**Palmitate versus BSA vehicle in dispersed mouse islet cells carrying a control antisense oligonucleotide**

Dispersed mouse islet cells transfected with a non-targeting antisense oligonucleotide were exposed for 48 hours to 0.5 mM palmitate bound to fatty-acid-free BSA, or to BSA alone. Chronic exposure to saturated fatty acids such as palmitate models the lipotoxic stress that impairs beta-cell function and survival in obesity and type 2 diabetes.

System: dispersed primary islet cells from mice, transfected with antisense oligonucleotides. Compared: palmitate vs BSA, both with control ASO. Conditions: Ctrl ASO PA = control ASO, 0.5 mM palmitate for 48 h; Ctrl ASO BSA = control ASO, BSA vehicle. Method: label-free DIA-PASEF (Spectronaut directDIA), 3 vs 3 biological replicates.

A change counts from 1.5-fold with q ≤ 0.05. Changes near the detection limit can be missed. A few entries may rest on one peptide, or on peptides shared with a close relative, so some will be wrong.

Of 8227 proteins tested, none was higher and 1 lower in “Ctrl ASO PA” than in “Ctrl ASO BSA”.

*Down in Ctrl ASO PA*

| gene name | fold | same direction in |
| --- | --- | --- |
| Col1a1 | 3.3× | 3/3 |

Type I collagen alpha-1 chain is lower after palmitate, in line with reduced extracellular matrix proteins under lipotoxic stress. Collagen in islet preparations comes largely from stromal and capsule cells rather than from endocrine cells, so this change may reflect the non-endocrine part of the preparation.